## phdh-1 (D-3-phosphoglycerate dehydrogenase), Caenorhabditis elegans

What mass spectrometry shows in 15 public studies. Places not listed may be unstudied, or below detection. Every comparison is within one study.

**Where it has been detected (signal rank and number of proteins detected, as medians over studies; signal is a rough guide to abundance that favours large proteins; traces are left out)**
embryo | #140 of 1900 (1 study)
whole animal | #260 of 4700 (2 studies, 190 to 320)
L4 larva | #200 of 1700 (1 study)
whole organism | #440 of 4300 (4 studies, 250 to 480)
whole body | #270 of 1200 (5 studies, 180 to 460)
whole worm | #370 of 1400 (1 study)

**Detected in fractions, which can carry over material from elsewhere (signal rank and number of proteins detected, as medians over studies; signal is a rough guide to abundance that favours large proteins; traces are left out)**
whole animal, insoluble fraction | #320 of 3900 (1 study)
whole animal, polysomes | #550 of 2900 (1 study)

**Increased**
vhl-1(ok161) mutant vs wild type, in young adult Caenorhabditis elegans worms: 1.8× (n=3)